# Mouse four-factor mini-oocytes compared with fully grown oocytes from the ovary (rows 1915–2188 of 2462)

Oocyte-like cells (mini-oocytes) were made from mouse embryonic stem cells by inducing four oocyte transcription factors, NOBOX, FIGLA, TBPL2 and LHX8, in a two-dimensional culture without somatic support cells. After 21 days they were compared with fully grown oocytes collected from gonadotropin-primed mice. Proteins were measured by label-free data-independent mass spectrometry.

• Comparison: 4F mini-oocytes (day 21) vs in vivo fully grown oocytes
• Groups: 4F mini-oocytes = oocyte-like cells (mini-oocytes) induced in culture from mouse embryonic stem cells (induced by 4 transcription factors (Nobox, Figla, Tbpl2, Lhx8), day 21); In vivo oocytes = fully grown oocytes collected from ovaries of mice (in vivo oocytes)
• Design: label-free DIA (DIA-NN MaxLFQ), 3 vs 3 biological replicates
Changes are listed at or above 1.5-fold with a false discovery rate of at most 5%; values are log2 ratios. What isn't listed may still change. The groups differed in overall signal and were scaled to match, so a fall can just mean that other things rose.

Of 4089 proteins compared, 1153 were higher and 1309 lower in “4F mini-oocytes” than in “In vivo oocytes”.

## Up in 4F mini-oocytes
Pmm2 (Phosphomannomutase 2): +0.9; Btaf1 (B-TFIID TATA-box binding protein associated factor 1): +0.9; Oxsr1 (Serine/threonine-protein kinase OSR1): +0.9; Flot2 (Flotillin-2): +0.9; Ston2 (Stonin-2): +0.9; Iqgap3 (IQ motif containing GTPase activating protein 3): +0.9; Ndufa9 (NADH dehydrogenase [ubiquinone] 1 alpha subcomplex subunit 9, mitochondrial): +0.9; Sirt1 (NAD-dependent protein deacetylase sirtuin-1): +0.9; Myo9b (Unconventional myosin-IXb): +0.9; Git1 (ARF GTPase-activating protein GIT1): +0.9; Heatr5a (HEAT repeat-containing protein 5A): +0.9; Cdc37 (Hsp90 co-chaperone Cdc37): +0.9.
Ndufa11 (NADH dehydrogenase [ubiquinone] 1 alpha subcomplex subunit 11): +0.9; Plod1 (Procollagen-lysine,2-oxoglutarate 5-dioxygenase 1): +0.8; Eml6 (Echinoderm microtubule-associated protein-like 6): +0.8; Timm21 (Mitochondrial import inner membrane translocase subunit Tim21): +0.8; Fkbp5 (Peptidyl-prolyl cis-trans isomerase FKBP5): +0.8; H4c1 (Histone H4): +0.8; Rmnd5a (E3 ubiquitin-protein ligase RMND5A): +0.8; Taldo1 (Transaldolase): +0.8; Gsk3a (Glycogen synthase kinase-3 alpha): +0.8; Thumpd3 (tRNA (guanine(6)-N(2))-methyltransferase THUMP3): +0.8; Ldlr (Low-density lipoprotein receptor): +0.8; Epn1 (Epsin-1): +0.8.
Ssh1 (Protein phosphatase Slingshot homolog 1): +0.8; Ckap2 (Cytoskeleton-associated protein 2): +0.8; Odf2 (Outer dense fiber protein 2): +0.8; Gigyf2 (GRB10-interacting GYF protein 2): +0.8; Clic1 (Chloride intracellular channel protein 1): +0.8; Saal1 (Protein SAAL1): +0.8; Exoc8 (Exocyst complex component 8): +0.8; Pusl1 (tRNA pseudouridine synthase-like 1): +0.8; Rab11a (Ras-related protein Rab-11A): +0.8; Sumf2 (Inactive C-alpha-formylglycine-generating enzyme 2): +0.8; Ctsd (Cathepsin D): +0.8; Uba5 (Ubiquitin-like modifier-activating enzyme 5): +0.8.
RTRAF (RNA transcription, translation and transport factor protein): +0.8; Fbxo21 (F-box only protein 21): +0.8; Dhrs4 (Dehydrogenase/reductase SDR family member 4): +0.8; Smg6 (Telomerase-binding protein EST1A): +0.8; Prdx6 (Peroxiredoxin-6): +0.8; Ablim1 (Actin-binding LIM protein 1): +0.8; Usp32 (Ubiquitin carboxyl-terminal hydrolase 32): +0.8; Exosc4 (Exosome complex component RRP41): +0.8; Csk (Tyrosine-protein kinase CSK): +0.8; Clip1 (CAP-Gly domain-containing linker protein 1): +0.8; Rhob (Rho-related GTP-binding protein RhoB): +0.8; Tmem126a (Transmembrane protein 126A): +0.8.
Cers2 (Ceramide synthase 2): +0.8; Kdm1b (Lysine-specific histone demethylase 1B): +0.8; Rptor (Regulatory-associated protein of mTOR): +0.8; Lig1 (DNA ligase 1): +0.8; Ankhd1 (Ankyrin repeat and KH domain containing 1): +0.8; Cdk5rap2 (CDK5 regulatory subunit-associated protein 2): +0.8; Haus1 (HAUS augmin-like complex subunit 1): +0.8; Spice1 (Spindle and centriole-associated protein 1): +0.8; Ppil3 (Peptidyl-prolyl cis-trans isomerase-like 3): +0.8; Ythdc2 (3'-5' RNA helicase YTHDC2): +0.8; Fkbp15 (FK506-binding protein 15): +0.8; Sars1 (Serine--tRNA ligase, cytoplasmic): +0.8.
Mapre2 (Microtubule-associated protein RP/EB family member 2): +0.8; Entpd2 (Ectonucleoside triphosphate diphosphohydrolase 2): +0.8; Tdrd7 (Tudor domain-containing protein 7): +0.8; Ndufs4 (NADH dehydrogenase [ubiquinone] iron-sulfur protein 4, mitochondrial): +0.8; Gnaz (Guanine nucleotide-binding protein G(z) subunit alpha): +0.8; Acads (Short-chain specific acyl-CoA dehydrogenase, mitochondrial): +0.8; Rpl6 (Large ribosomal subunit protein eL6): +0.8; Kars1 (Lysine--tRNA ligase): +0.8; Mycbp (c-Myc-binding protein): +0.8; Exoc2 (Exocyst complex component 2): +0.8; Slc25a42 (Mitochondrial coenzyme A transporter SLC25A42): +0.8; Kpna6 (Importin subunit alpha-7): +0.8.
Ncaph2 (Condensin-2 complex subunit H2): +0.8; Idi1 (Isopentenyl-diphosphate Delta-isomerase 1): +0.8; Ranbp17 (Ran-binding protein 17): +0.8; Tnks1bp1 (182 kDa tankyrase-1-binding protein): +0.8; Wwp2 (NEDD4-like E3 ubiquitin-protein ligase WWP2): +0.8; Ccdc51 (Mitochondrial potassium channel): +0.8; Setx (Probable helicase senataxin): +0.8; Aars1 (Alanine--tRNA ligase, cytoplasmic): +0.8; Hspa13 (Heat shock 70 kDa protein 13): +0.8; Knl1 (Outer kinetochore KNL1 complex subunit KNL1): +0.8; Anks1a (Ankyrin repeat and SAM domain-containing protein 1A): +0.8; Crbn (Protein cereblon): +0.8.
Hsd17b8 ((3R)-3-hydroxyacyl-CoA dehydrogenase): +0.8; Dsp (Desmoplakin): +0.8; Gsr (Glutathione reductase, mitochondrial): +0.8; Prpf39 (Pre-mRNA-processing factor 39): +0.8; Musk (Muscle, skeletal receptor tyrosine-protein kinase): +0.8; Uckl1 (Uridine-cytidine kinase-like 1): +0.8; Fkbp2 (Peptidyl-prolyl cis-trans isomerase FKBP2): +0.8; Dhx9 (ATP-dependent RNA helicase A): +0.8; Zswim1 (Zinc finger SWIM domain-containing protein 1): +0.8; Dars1 (Aspartate--tRNA ligase, cytoplasmic): +0.8; Gtf3c1 (General transcription factor 3C polypeptide 1): +0.8; Prmt1 (type I protein arginine methyltransferase): +0.8.
Sdhb (Succinate dehydrogenase [ubiquinone] iron-sulfur subunit, mitochondrial): +0.8; Wdr47 (WD repeat-containing protein 47): +0.8; Bnc1 (Zinc finger protein basonuclin-1): +0.8; Taok2 (Serine/threonine-protein kinase TAO2): +0.8; Mcm4 (DNA replication licensing factor MCM4): +0.8; Pcbp2 (Poly(rC)-binding protein 2): +0.8; Smpd4 (Sphingomyelin phosphodiesterase 4): +0.8; Spcs2 (Signal peptidase complex subunit 2): +0.8; Cttn (Src substrate cortactin): +0.8; Spc24 (Kinetochore protein Spc24): +0.8; Senp6 (Sentrin-specific protease 6): +0.8; Adck5 (Uncharacterized aarF domain-containing protein kinase 5): +0.7.
Sf3b6 (Splicing factor 3B subunit 6): +0.7; Ogfr (Opioid growth factor receptor): +0.7; Vps16 (Vacuolar protein sorting-associated protein 16 homolog): +0.7; Pcbp1 (Poly(rC)-binding protein 1): +0.7; Msh2 (DNA mismatch repair protein Msh2): +0.7; Tpm3 (Tropomyosin alpha-3 chain): +0.7; Ppp3cb (Serine/threonine-protein phosphatase 2B catalytic subunit beta isoform): +0.7; Qsox1 (Sulfhydryl oxidase 1): +0.7; Mrpl19 (Large ribosomal subunit protein bL19m): +0.7; Wdr90 (WD repeat-containing protein 90): +0.7; Nos1 (Nitric oxide synthase 1): +0.7; Pmm1 (Phosphomannomutase 1): +0.7.
Tfip11 (Tuftelin-interacting protein 11): +0.7; Rps6ka3 (Ribosomal protein S6 kinase alpha-3): +0.7; Znf830 (Zinc finger protein 830): +0.7; Itga6 (Integrin alpha-6): +0.7; Lipt2 (Octanoyl-[acyl-carrier-protein]:protein N-octanoyltransferase LIPT2, mitochondrial): +0.7; Gid8 (Glucose-induced degradation protein 8 homolog): +0.7; Syne2 (Nesprin-2): +0.7; Ndufv3 (NADH:ubiquinone oxidoreductase core subunit V3): +0.7; Trappc10 (Trafficking protein particle complex subunit 10): +0.7; Ndufa10 (NADH dehydrogenase [ubiquinone] 1 alpha subcomplex subunit 10, mitochondrial): +0.7; Guk1 (Guanylate kinase): +0.7; Dync1li2 (Cytoplasmic dynein 1 light intermediate chain 2): +0.7.
Nbas (Neuroblastoma amplified sequence): +0.7; Acsf2 (Medium-chain acyl-CoA ligase ACSF2, mitochondrial): +0.7; Abce1 (ATP-binding cassette sub-family E member 1): +0.7; Ndufa5 (NADH dehydrogenase [ubiquinone] 1 alpha subcomplex subunit 5): +0.7; Tkt (Transketolase): +0.7.

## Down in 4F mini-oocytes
Becn1 (Beclin-1): -0.9; Acat1 (Acetyl-CoA acetyltransferase, mitochondrial): -0.9; Pik3cb (Phosphatidylinositol 4,5-bisphosphate 3-kinase catalytic subunit beta isoform): -0.9; Cops6 (COP9 signalosome complex subunit 6): -0.9; Stxbp5 (Syntaxin-binding protein 5): -0.9; Cd55 (Complement decay-accelerating factor, GPI-anchored): -0.9; Hspa1l (Heat shock 70 kDa protein 1-like): -0.9; Cdc42bpa (Serine/threonine-protein kinase MRCK alpha): -0.9; Cmas (N-acylneuraminate cytidylyltransferase): -0.9; Abcb9 (ABC-type oligopeptide transporter ABCB9): -0.9; Qars1 (Glutamine--tRNA ligase): -0.9; P3h1 (Prolyl 3-hydroxylase 1): -0.9; Gnb1l (Guanine nucleotide-binding protein subunit beta-like protein 1): -0.9; Heatr5b (HEAT repeat-containing protein 5B): -0.9; Pdhb (Pyruvate dehydrogenase E1 component subunit beta, mitochondrial): -0.9; Tspan6 (Tetraspanin-6): -0.9; Alg11 (GDP-Man:Man(3)GlcNAc(2)-PP-Dol alpha-1,2-mannosyltransferase): -0.9; Kif2a (Kinesin-like protein KIF2A): -0.9; Tnip1 (TNFAIP3-interacting protein 1): -0.9; Nrdc (Nardilysin): -0.9; Nup205 (Nucleoporin 205): -0.9; Ccdc50 (Coiled-coil domain containing 50): -0.9; Ddx6 (Probable ATP-dependent RNA helicase DDX6): -0.9; Psma5 (Proteasome subunit alpha type-5): -0.9; Idh3b (Isocitrate dehydrogenase [NAD] subunit, mitochondrial): -0.9; Tubb5 (Tubulin beta-5 chain): -0.9; Guf1 (Translation factor Guf1, mitochondrial): -0.9.
Xpo7 (Exportin-7): -0.9; Sult4a1 (Sulfotransferase 4A1): -0.8; Nsun4 (5-cytosine rRNA methyltransferase NSUN4): -0.8; Get4 (Golgi to ER traffic protein 4 homolog): -0.8; Ngrn (Neugrin): -0.8; Copb2 (Coatomer subunit beta'): -0.8; Mccc1 (Methylcrotonoyl-CoA carboxylase subunit alpha, mitochondrial): -0.8; Pla2g6 (85/88 kDa calcium-independent phospholipase A2): -0.8; Pnma6e (PNMA family member 6E): -0.8; Kpna2 (Importin subunit alpha-1): -0.8; Trim32 (E3 ubiquitin-protein ligase TRIM32): -0.8; Dnaja1 (DnaJ homolog subfamily A member 1): -0.8; Arhgef7 (Rho guanine nucleotide exchange factor 7): -0.8; Srpra (Signal recognition particle receptor subunit alpha): -0.8; Abhd12 (Lysophosphatidylserine lipase ABHD12): -0.8; Stom (Stomatin): -0.8; Ap1b1 (AP complex subunit beta): -0.8; Pabpc4 (Polyadenylate-binding protein): -0.8; Capn7 (Calpain-7): -0.8; Tmed3 (Transmembrane emp24 domain-containing protein 3): -0.8; Lama2 (Laminin subunit alpha-2): -0.8; Sfr1 (Swi5-dependent recombination DNA repair protein 1 homolog): -0.8; Mtatp8 (ATP synthase F(0) complex subunit 8): -0.8; Eif4g1 (Eukaryotic translation initiation factor 4 gamma 1): -0.8; Prune1 (Exopolyphosphatase PRUNE1): -0.8; Hook1 (Protein Hook homolog 1): -0.8; Hax1 (HCLS1-associated protein X-1): -0.8.
Rps23 (Small ribosomal subunit protein uS12): -0.8; Arpc2 (Actin-related protein 2/3 complex subunit 2): -0.8; Mms22l (Protein MMS22-like): -0.8; Stx17 (Syntaxin-17): -0.8; Ubr4 (E3 ubiquitin-protein ligase UBR4): -0.8; Golga7 (Golgin subfamily A member 7): -0.8; Pcgf1 (Polycomb group RING finger protein 1): -0.8; Pak4 (Serine/threonine-protein kinase PAK 4): -0.8; Dop1a (Protein DOP1A): -0.8; Ufsp2 (Ufm1-specific protease 2): -0.8; Micos13 (MICOS complex subunit MIC13): -0.8; Dock9 (Dedicator of cytokinesis protein 9): -0.8; Usp9x (Ubiquitin carboxyl-terminal hydrolase 9X): -0.8; Eea1 (Early endosome antigen 1): -0.8; Hddc2 (5'-deoxynucleotidase HDDC2): -0.8; Slc12a6 (Solute carrier family 12 member 6): -0.8; Dnaaf5 (Dynein axonemal assembly factor 5): -0.8; Mthfd2 (Bifunctional methylenetetrahydrofolate dehydrogenase/cyclohydrolase, mitochondrial): -0.8; Stxbp3 (Syntaxin-binding protein 3): -0.8; Spr (Sepiapterin reductase): -0.8; Mapk3 (Mitogen-activated protein kinase 3): -0.8; Syngr3 (Synaptogyrin-3): -0.8; Cog6 (Conserved oligomeric Golgi complex subunit 6): -0.8; Mat1a (S-adenosylmethionine synthase isoform type-1): -0.8; Pacsin3 (Protein kinase C and casein kinase II substrate protein 3): -0.8; Mtfr2 (Mitochondrial fission regulator 2): -0.8; Arpc1b (Actin-related protein 2/3 complex subunit 1B): -0.8.
Grk6 (G protein-coupled receptor kinase 6): -0.8; Kank2 (KN motif and ankyrin repeat domain-containing protein 2): -0.8; Sh3gl1 (Endophilin-A2): -0.8; Nfxl1 (Nuclear transcription factor, X-box binding-like 1): -0.8; Tspyl1 (Testis-specific Y-encoded-like protein 1): -0.8; Rhoa (Transforming protein RhoA): -0.8; Cep135 (Centrosomal protein of 135 kDa): -0.8; Dcaf6 (DDB1- and CUL4-associated factor 6): -0.8; Igf1r (Insulin-like growth factor 1 receptor): -0.8; Eif5a (Eukaryotic translation initiation factor 5A-1): -0.8; Tmod3 (Tropomodulin-3): -0.8; Gys1 (Glycogen [starch] synthase, muscle): -0.8; Ddx41 (Probable ATP-dependent RNA helicase DDX41): -0.8; Stxbp4 (Syntaxin-binding protein 4): -0.8; Utrn (Utrophin): -0.8; Cyfip2 (Cytoplasmic FMR1-interacting protein 2): -0.8; Wrnip1 (ATPase WRNIP1): -0.8; Msra (Mitochondrial peptide methionine sulfoxide reductase): -0.8; Nhlrc2 (NHL repeat-containing protein 2): -0.8; Hsd17b7 (3-keto-steroid reductase/17-beta-hydroxysteroid dehydrogenase 7): -0.8; Snx14 (Sorting nexin-14): -0.8; Hsf2bp (Heat shock factor 2-binding protein): -0.8; Psma2 (Proteasome subunit alpha type-2): -0.8; Cast (Calpastatin): -0.8; Csad (Cysteine sulfinic acid decarboxylase): -0.8; Pfn1 (Profilin-1): -0.8; Bub1 (Mitotic checkpoint serine/threonine-protein kinase BUB1): -0.8.
Eef1g (Elongation factor 1-gamma): -0.8; Fa2h (Fatty acid 2-hydroxylase): -0.8; Fam117a (Protein FAM117A): -0.8; Ran (GTP-binding nuclear protein Ran): -0.8; Rhot2 (Mitochondrial Rho GTPase 2): -0.8; Rack1 (Small ribosomal subunit protein RACK1): -0.8; Gcnt4 (Beta-1,3-galactosyl-O-glycosyl-glycoprotein beta-1,6-N-acetylglucosaminyltransferase 4): -0.8; Ubxn1 (UBX domain-containing protein 1): -0.8; Rad51 (DNA repair protein RAD51 homolog 1): -0.8; Araf (Serine/threonine-protein kinase A-Raf): -0.8; Cul4b (Cullin-4B): -0.8; Entpd6 (Ectonucleoside triphosphate diphosphohydrolase 6): -0.8; Asdurf (Asnsd1 upstream reading frame): -0.8; Rab18 (Ras-related protein Rab-18): -0.8; Atp6v1f (V-type proton ATPase subunit F): -0.8; Fmnl2 (Formin-like 2): -0.7; Vta1 (Vacuolar protein sorting-associated protein VTA1 homolog): -0.7; Nup133 (Nuclear pore complex protein Nup133): -0.7; Ado (2-aminoethanethiol dioxygenase): -0.7; Ppp1cc (Serine/threonine-protein phosphatase PP1-gamma catalytic subunit): -0.7; Akr1a1 (Aldo-keto reductase family 1 member A1): -0.7; Ivd (Isovaleryl-CoA dehydrogenase, mitochondrial): -0.7; Tbc1d1 (TBC1 domain family member 1): -0.7; Uggt1 (UDP-glucose:glycoprotein glucosyltransferase 1): -0.7; Pdrg1 (p53 and DNA damage-regulated protein 1): -0.7; Nt5c2 (Cytosolic purine 5'-nucleotidase): -0.7; Tkfc (Triokinase/FMN cyclase): -0.7.
Tmem147 (BOS complex subunit TMEM147): -0.7; Uck2 (Uridine-cytidine kinase 2): -0.7.